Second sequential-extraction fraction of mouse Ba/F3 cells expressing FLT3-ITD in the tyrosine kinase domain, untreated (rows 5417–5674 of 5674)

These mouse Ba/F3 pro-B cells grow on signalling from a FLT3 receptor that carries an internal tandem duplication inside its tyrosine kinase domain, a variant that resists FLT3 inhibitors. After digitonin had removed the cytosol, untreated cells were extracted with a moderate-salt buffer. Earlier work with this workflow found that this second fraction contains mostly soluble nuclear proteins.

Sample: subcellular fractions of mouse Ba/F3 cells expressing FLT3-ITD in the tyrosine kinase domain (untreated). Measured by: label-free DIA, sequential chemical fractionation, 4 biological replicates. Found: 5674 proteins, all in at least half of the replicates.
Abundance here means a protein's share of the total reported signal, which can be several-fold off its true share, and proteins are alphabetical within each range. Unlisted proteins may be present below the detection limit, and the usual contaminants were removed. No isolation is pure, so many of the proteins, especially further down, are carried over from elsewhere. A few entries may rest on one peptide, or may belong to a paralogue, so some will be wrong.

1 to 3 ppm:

| gene | name | annotated in |
| --- | --- | --- |
| 1700021F05Rik |  |  |
| 2610301B20Rik |  |  |
| Abhd17b | Alpha/beta hydrolase domain-containing protein 17B | cell membrane and recycling endosome membrane |
| Adrbk2 |  |  |
| Aggf1 | Angiogenic factor with G patch and FHA domains 1 | cytoplasm and secreted |
| Agtpbp1 | Cytosolic carboxypeptidase 1 | cytoplasm and cytosol |
| Akirin2 | Akirin-2 | nucleus and cytoplasm |
| Ampd3 | AMP deaminase 3 |  |
| Anapc15 | Anaphase-promoting complex subunit 15 |  |
| Ap4m1 | AP-4 complex subunit mu-1 | Golgi and early endosome |
| Ap4s1 | AP-4 complex subunit sigma-1 | Golgi |
| Arf2 | ADP-ribosylation factor 2 | Golgi |
| Arhgap21 | Rho GTPase-activating protein 21 | Golgi and cell junction |
| Arl6 | ADP-ribosylation factor-like protein 6 | cell projection and cilium membrane |
| Atp13a3 | Polyamine-transporting ATPase 13A3 | recycling endosome membrane and early endosome membrane |
| Btbd9 | BTB/POZ domain-containing protein 9 |  |
| C1galt1 | Glycoprotein-N-acetylgalactosamine 3-beta-galactosyltransferase 1 | membrane |
| Cacul1 | CDK2-associated and cullin domain-containing protein 1 |  |
| Camsap2 | Calmodulin-regulated spectrin-associated protein 2 | cytoplasm and cytoskeleton |
| Capn7 | Calpain-7 | nucleus |
| Ccdc82 | Coiled-coil domain-containing protein 82 |  |
| Cd164 | Sialomucin core protein 24 | lysosome and endosome membrane |
| Cdc25c | M-phase inducer phosphatase 3 | nucleus |
| Cdc42se2 | CDC42 small effector protein 2 | cytoplasm and cytoskeleton |
| Cep192 |  |  |
| Cfap99 |  |  |
| Chac2 | Putative glutathione-specific gamma-glutamylcyclotransferase 2 | cytoplasm and cytosol |
| Chchd7 | Coiled-coil-helix-coiled-coil-helix domain-containing protein 7 | mitochondrion |
| Cinp | Cyclin-dependent kinase 2-interacting protein | nucleus |
| Cited2 | Cbp/p300-interacting transactivator 2 | nucleus |
| Clcn6 | H(+)/Cl(-) exchange transporter 6 | late endosome membrane |
| Cntln | Centlein | cytoplasm and cytoskeleton |
| Cpa3 | Mast cell carboxypeptidase A | cytoplasmic vesicle and secretory vesicle |
| Cradd | Death domain-containing protein CRADD | cytoplasm and nucleus |
| Cyb561a3 | Lysosomal membrane ascorbate-dependent ferrireductase CYB561A3 | late endosome membrane and lysosome |
| Cyb5r4 | Cytochrome b5 reductase 4 | endoplasmic reticulum |
| D17Wsu92e |  |  |
| Dcaf11 | DDB1- and CUL4-associated factor 11 |  |
| Dcun1d4 | DCN1-like protein 4 | nucleus |
| Dennd1a | DENN domain-containing protein 1A | cytoplasmic vesicle and clathrin-coated vesicle membrane |
| Dnajb12 | DnaJ homolog subfamily B member 12 | endoplasmic reticulum and nucleus |
| Ecd | Protein ecdysoneless homolog | cytoplasm and nucleus |
| Eps8l2 | Epidermal growth factor receptor kinase substrate 8-like protein 2 | cytoplasm and cell projection |
| Esco1 | N-acetyltransferase ESCO1 | nucleus and chromosome |
| Etfrf1 | Electron transfer flavoprotein regulatory factor 1 | mitochondrion |
| Exo1 | Exonuclease 1 | nucleus |
| Fam92a |  |  |
| Fance |  |  |
| Fancf | Fanconi anemia group F protein | nucleus |
| Fbxl8 | F-box/LRR-repeat protein 8 |  |
| Fbxo46 | F-box only protein 46 |  |
| Fcgr1 | High affinity immunoglobulin gamma Fc receptor I | cell membrane |
| Fosb | Protein FosB | nucleus |
| Frem1 | FRAS1-related extracellular matrix protein 1 | secreted and extracellular space |
| Fundc1 | FUN14 domain-containing protein 1 | mitochondrion |
| Galns | N-acetylgalactosamine-6-sulfatase | lysosome |
| Gcfc2 | Intron Large complex component GCFC2 | nucleus and nucleoplasm |
| Glipr1 | Glioma pathogenesis-related protein 1 | membrane |
| Gpatch2 | G patch domain-containing protein 2 | nucleus and nucleolus |
| Homez | Homeobox and leucine zipper protein Homez | nucleus |
| Ift140 | Intraflagellar transport protein 140 homolog | cytoplasm and cytoskeleton |
| Igdcc3 | Immunoglobulin superfamily DCC subclass member 3 | membrane |
| Iqce | IQ domain-containing protein E | cell projection and cilium membrane |
| Itpkb |  |  |
| Kalrn | Kalirin | cytoplasm and cytoskeleton |
| Katnbl1 | KATNB1-like protein 1 | nucleus and cytoplasm |
| Klhl2 | Kelch-like protein 2 | cytoplasm and cytoskeleton |
| Ldlrap1 | Low density lipoprotein receptor adapter protein 1 | cytoplasm |
| Lrp6 | Low-density lipoprotein receptor-related protein 6 | cell membrane and endoplasmic reticulum |
| Lyplal1 | Lysophospholipase-like protein 1 | cytoplasm and cytosol |
| Maged1 | Melanoma-associated antigen D1 | nucleus and cytoplasm |
| Mark3 | MAP/microtubule affinity-regulating kinase 3 | cell membrane and cell projection |
| Mbd4 | Methyl-CpG-binding domain protein 4 | nucleus |
| Mboat7 | Membrane-bound acylglycerophosphatidylinositol O-acyltransferase MBOAT7 | endoplasmic reticulum |
| Mcee | Methylmalonyl-CoA epimerase, mitochondrial | mitochondrion |
| Mfsd1 | Lysosomal dipeptide transporter MFSD1 | lysosome |
| Mib1 | E3 ubiquitin-protein ligase MIB1 | cytoplasm and cytoskeleton |
| Micu1 | Calcium uptake protein 1, mitochondrial | mitochondrion |
| Mtf1 | Metal regulatory transcription factor 1 | nucleus and cytoplasm |
| Mtg1 | Mitochondrial ribosome-associated GTPase 1 | mitochondrion |
| Mtr | Methionine synthase | cytoplasm |
| Mynn | Myoneurin | nucleus |
| Ncoa1 | Nuclear receptor coactivator 1 | nucleus |
| Neil1 | Endonuclease 8-like 1 | cytoplasm and cytoskeleton |
| Nupl2 |  |  |
| Ogfr | Opioid growth factor receptor | cytoplasm and nucleus |
| Otop3 | Proton channel OTOP3 | cell membrane |
| Oxr1 | Oxidation resistance protein 1 | mitochondrion and nucleus |
| Pacrgl | PACRG-like protein |  |
| Pacs2 | Phosphofurin acidic cluster sorting protein 2 | endoplasmic reticulum and mitochondrion |
| Palb2 | Partner and localizer of BRCA2 | nucleus |
| Pdik1l | Serine/threonine-protein kinase PDIK1L | nucleus |
| Peg12 |  |  |
| Phka2 | Phosphorylase b kinase regulatory subunit alpha, liver isoform | cell membrane |
| Pip4p1 | Type 1 phosphatidylinositol 4,5-bisphosphate 4-phosphatase | late endosome membrane and lysosome |
| Pip5k1c | Phosphatidylinositol 4-phosphate 5-kinase type-1 gamma | cell membrane and endomembrane system |
| Plscr3 | Phospholipid scramblase 3 | mitochondrion and nucleus |
| Poli | DNA polymerase iota | nucleus |
| Polr3d | DNA-directed RNA polymerase III subunit RPC4 | nucleus |
| Ppfia3 | Liprin-alpha-3 | cytoplasm and cytoplasmic vesicle |
| Ppm1f | Protein phosphatase 1F |  |
| Ppp3cc | Serine/threonine-protein phosphatase 2B catalytic subunit gamma isoform | mitochondrion |
| Ppp4r1 | Serine/threonine-protein phosphatase 4 regulatory subunit 1 |  |
| Prl7c1 | Prolactin-7C1 | secreted |
| Prmt7 | Protein arginine N-methyltransferase 7 | cytoplasm and cytosol |
| Ptpn21 | Tyrosine-protein phosphatase non-receptor type 21 | cytoplasm and cytoskeleton |
| Ptrhd1 | Putative peptidyl-tRNA hydrolase PTRHD1 |  |
| Pycr1 | Pyrroline-5-carboxylate reductase 1, mitochondrial | mitochondrion |
| Rab12 | Ras-related protein Rab-12 | recycling endosome membrane and lysosome |
| Rabl2 | Rab-like protein 2A |  |
| Rad51c | DNA repair protein RAD51 homolog 3 | nucleus and cytoplasm |
| Rassf1 | Ras association domain-containing protein 1 | cytoplasm and cytoskeleton |
| Rgp1 | RAB6A-GEF complex partner protein 2 | cytoplasm and cytosol |
| Riok2 | Serine/threonine-protein kinase RIO2 | cytoplasm |
| Rnf113a1 | Ring finger protein 113A1 |  |
| Rnf123 | E3 ubiquitin-protein ligase RNF123 | cytoplasm |
| Rnf31 | E3 ubiquitin-protein ligase RNF31 | cytoplasm |
| Rnf34 | E3 ubiquitin-protein ligase RNF34 | cell membrane and endomembrane system |
| Rpl39 | Large ribosomal subunit protein eL39 | cytoplasm |
| Rraga | Ras-related GTP-binding protein A | cytoplasm and nucleus |
| Rundc1 | RUN domain-containing protein 1 |  |
| Samd4b | Protein Smaug homolog 2 | cytoplasm and nucleus |
| Scai | Protein SCAI | membrane and nucleus |
| Scaper |  |  |
| Scmh1 | Polycomb protein SCMH1 | nucleus |
| Senp1 | Sentrin-specific protease 1 | nucleus and cytoplasm |
| Serinc3 | Serine incorporator 3 | cell membrane and Golgi |
| Serpine1 | Plasminogen activator inhibitor 1 | secreted |
| Shank3 | SH3 and multiple ankyrin repeat domains protein 3 | cytoplasm and synapse |
| Slc27a4 | Long-chain fatty acid transport protein 4 | endoplasmic reticulum |
| Slc35e1 | Solute carrier family 35 member E1 | membrane |
| Slc39a6 | Zinc transporter ZIP6 | cell membrane and cell projection |
| Slf1 | SMC5-SMC6 complex localization factor protein 1 | nucleus and cytoplasm |
| Snrnp25 | U11/U12 small nuclear ribonucleoprotein 25 kDa protein | nucleus |
| Spred1 | Sprouty-related, EVH1 domain-containing protein 1 | cell membrane and membrane |
| Stil | SCL-interrupting locus protein homolog | cytoplasm and cytosol |
| Stom | Stomatin | cell membrane and cytoplasm |
| Tbc1d14 | TBC1 domain family member 14 | Golgi |
| Tex9 | Testis-expressed protein 9 | cytoplasm and cytoskeleton |
| Tmem176b | Transmembrane protein 176B | nucleus |
| Tmem214 | Transmembrane protein 214 | endoplasmic reticulum |
| Topors | E3 ubiquitin-protein ligase Topors | nucleus and pml body |
| Tpk1 | Thiamine pyrophosphokinase 1 |  |
| Trdmt1 | tRNA (cytosine(38)-C(5))-methyltransferase | cytoplasm |
| Trim58 | E3 ubiquitin-protein ligase TRIM58 |  |
| Trit1 | tRNA dimethylallyltransferase | mitochondrion and cytoplasm |
| Trpc4ap | Short transient receptor potential channel 4-associated protein | cytoplasm and perinuclear region |
| Trpm7 | Transient receptor potential cation channel subfamily M member 7 | cell membrane and cytoplasmic vesicle membrane |
| Tubgcp6 | Gamma-tubulin complex component 6 | cytoplasm and cytoskeleton |
| Tulp4 | Tubby-related protein 4 | cytoplasm |
| Tyw1 | S-adenosyl-L-methionine-dependent tRNA 4-demethylwyosine synthase TYW1 |  |
| Ube2d1 | Ubiquitin-conjugating enzyme E2 D1 | cytoplasm |
| Ube2e3 | Ubiquitin-conjugating enzyme E2 E3 | nucleus and cytoplasm |
| Ubl5 | Ubiquitin-like protein 5 | cytoplasm and nucleus |
| Uprt | Uracil phosphoribosyltransferase homolog | cytoplasm and nucleus |
| Usp11 | Ubiquitin carboxyl-terminal hydrolase 11 | nucleus and cytoplasm |
| Usp38 | Ubiquitin carboxyl-terminal hydrolase 38 | cytoplasm and nucleus |
| Vcpkmt | Protein N-lysine methyltransferase METTL21D | cytoplasm |
| Wdr62 | WD repeat-containing protein 62 | nucleus and cytoplasm |
| Wdyhv1 |  |  |
| Wipi1 | WD repeat domain phosphoinositide-interacting protein 1 | Golgi and endosome |
| Zbtb24 | Zinc finger and BTB domain-containing protein 24 | nucleus |
| Zc3h8 | Zinc finger CCCH domain-containing protein 8 | nucleus |
| Zfp869 |  |  |
| Zfp87 |  |  |
| Zfyve19 | Abscission/NoCut checkpoint regulator | cytoplasm and cytoskeleton |
| Zmym1 |  |  |
| Znf335 | Zinc finger protein 335 | nucleus |

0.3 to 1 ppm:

| gene | protein name | annotated in |
| --- | --- | --- |
| Abtb1 | Ankyrin repeat and BTB/POZ domain-containing protein 1 | cytoplasm |
| Armc5 | Armadillo repeat-containing protein 5 | nucleus and chromosome |
| Atg4b | Cysteine protease ATG4B | cytoplasm and cytosol |
| Bap18 |  |  |
| Ccdc126 | Coiled-coil domain-containing protein 126 | secreted |
| Ccne1 | G1/S-specific cyclin-E1 | nucleus |
| Ccnyl1 | Cyclin-Y-like protein 1 | cell membrane |
| Clec12a | C-type lectin domain family 12 member A | cell membrane |
| Csgalnact1 | Chondroitin sulfate N-acetylgalactosaminyltransferase 1 | Golgi |
| Dcaf15 | DDB1- and CUL4-associated factor 15 |  |
| Deptor | DEP domain-containing mTOR-interacting protein | lysosome |
| Dgka | Diacylglycerol kinase alpha | cytoplasm and cytosol |
| Edem3 | ER degradation-enhancing alpha-mannosidase-like protein 3 | endoplasmic reticulum |
| Ehbp1 | EH domain-binding protein 1 | cytoplasm and membrane |
| Ell2 | RNA polymerase II elongation factor ELL2 | nucleus |
| Epb41l5 | Band 4.1-like protein 5 | cytoplasm and cell junction |
| Fam118a | Protein FAM118A | membrane |
| Fam20b | Glycosaminoglycan xylosylkinase | Golgi |
| Fbxl3 | F-box/LRR-repeat protein 3 | nucleus and cytoplasm |
| Fig4 | Polyphosphoinositide phosphatase | endosome membrane |
| Gga1 | ADP-ribosylation factor-binding protein GGA1 | Golgi and endosome membrane |
| Gimap8 | GTPase IMAP family member 8 | endoplasmic reticulum and Golgi |
| Glcci1 | Glucocorticoid-induced transcript 1 protein |  |
| Glt8d1 | Glycosyltransferase 8 domain-containing protein 1 | membrane |
| Gtf3a | Transcription factor IIIA | nucleus |
| Itih5 | Inter-alpha-trypsin inhibitor heavy chain H5 | secreted |
| Kcmf1 | E3 ubiquitin-protein ligase KCMF1 | cytoplasm and late endosome |
| Kif21b | Kinesin-like protein KIF21B | cytoplasm and cytoskeleton |
| Kifap3 | Kinesin-associated protein 3 |  |
| Klhdc2 | Kelch domain-containing protein 2 | nucleus |
| Klhl9 | Kelch-like protein 9 |  |
| Lrrc58 | Leucine-rich repeat-containing protein 58 |  |
| Mpp5 |  |  |
| Musk | Muscle, skeletal receptor tyrosine-protein kinase | postsynaptic cell membrane |
| Myo1f | Unconventional myosin-If |  |
| Naif1 | Nuclear apoptosis-inducing factor 1 | nucleus |
| Ndufaf5 | Arginine-hydroxylase NDUFAF5, mitochondrial | mitochondrion |
| Ninj1 | Ninjurin-1 | cell membrane and synaptic cell membrane |
| Otub2 | Ubiquitin thioesterase OTUB2 |  |
| Pam | Peptidyl-glycine alpha-amidating monooxygenase | cytoplasmic vesicle and secretory vesicle membrane |
| Pank3 | Pantothenate kinase 3 | cytoplasm |
| Phkb | Phosphorylase b kinase regulatory subunit beta | cell membrane |
| Pim1 | Serine/threonine-protein kinase pim-1 | cytoplasm and nucleus |
| Pip5k1b | Phosphatidylinositol 4-phosphate 5-kinase type-1 beta | cytoplasm and cytosol |
| Plekha7 | Pleckstrin homology domain-containing family A member 7 | cell junction and adherens junction |
| Poll | DNA polymerase lambda | nucleus |
| Ptpn22 | Tyrosine-protein phosphatase non-receptor type 22 | cytoplasm |
| Ptrh1 | Probable peptidyl-tRNA hydrolase |  |
| Rab9b | Ras-related protein Rab-9B | cell membrane and cytoplasmic vesicle |
| Rad51d | DNA repair protein RAD51 homolog 4 | nucleus and chromosome |
| Rbck1 | RanBP-type and C3HC4-type zinc finger-containing protein 1 |  |
| Rgl2 | Ral guanine nucleotide dissociation stimulator-like 2 |  |
| Rgs12 | Regulator of G-protein signaling 12 | nucleus and cytoplasm |
| Rplp1 | Large ribosomal subunit protein P1 |  |
| Rrn3 | RNA polymerase I-specific transcription initiation factor RRN3 | nucleus and nucleolus |
| Rspry1 | RING finger and SPRY domain-containing protein 1 | secreted |
| Rubcn | Run domain Beclin-1-interacting and cysteine-rich domain-containing protein | late endosome and lysosome |
| Sigirr | Single Ig IL-1-related receptor | membrane |
| Slc30a2 | Proton-coupled zinc antiporter SLC30A2 | cytoplasmic vesicle and secretory vesicle membrane |
| Slc7a6 | Y+L amino acid transporter 2 | cell membrane |
| Sp4 | Transcription factor Sp4 | nucleus |
| Sppl2b | Signal peptide peptidase-like 2B | cell membrane and Golgi |
| Ssbp4 |  |  |
| Stfa2 | Stefin-2 | cytoplasm |
| Tbc1d17 | TBC1 domain family member 17 | cytoplasmic vesicle and autophagosome |
| Tbc1d24 | TBC1 domain family member 24 | cell membrane and cytoplasm |
| Tbc1d7 | TBC1 domain family member 7 | lysosome and cytoplasmic vesicle |
| Tnfsf9 | Tumor necrosis factor ligand superfamily member 9 | membrane |
| Tnrc6c | Trinucleotide repeat-containing gene 6C protein |  |
| Tpgs1 | Tubulin polyglutamylase complex subunit 1 | cytoplasm and cytoskeleton |
| Traf3 | TNF receptor-associated factor 3 | cytoplasm and endosome |
| Tsc1 | Hamartin | lysosome and cytoplasm |
| Ttpal | Alpha-tocopherol transfer protein-like |  |
| Ugcg | Ceramide glucosyltransferase | Golgi |
| Unc13b | Protein unc-13 homolog B | cytoplasm and membrane |
| Usp6nl | USP6 N-terminal-like protein | Golgi and cytoplasmic vesicle |
| Yipf6 | Protein YIPF6 | Golgi |
| Zcchc2 | Zinc finger CCHC domain-containing protein 2 |  |
| Zfp715 |  |  |
| Zik1 | Zinc finger protein interacting with ribonucleoprotein K | nucleus |
| Znf511 | Zinc finger protein 511 | nucleus |
| Znf513 | Zinc finger protein 513 | nucleus |

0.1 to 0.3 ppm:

| gene | protein name | annotated in |
| --- | --- | --- |
| B4galnt4 | N-acetyl-beta-glucosaminyl-glycoprotein 4-beta-N-acetylgalactosaminyltransferase 1 | Golgi |
| Bach1 | Transcription regulator protein BACH1 | nucleus |
| Cmtm6 | CKLF-like MARVEL transmembrane domain-containing protein 6 | cell membrane and early endosome membrane |
| Cyth1 | Cytohesin-1 | cell membrane and cytoplasm |
| Fancl | E3 ubiquitin-protein ligase FANCL | cytoplasm and nucleus |
| N4bp3 | NEDD4-binding protein 3 | cytoplasmic vesicle and cell projection |
| Osbpl10 | Oxysterol-binding protein-related protein 10 | cytoplasm and cytoskeleton |
| Trim21 | E3 ubiquitin-protein ligase TRIM21 | cytoplasm and cytoplasmic vesicle |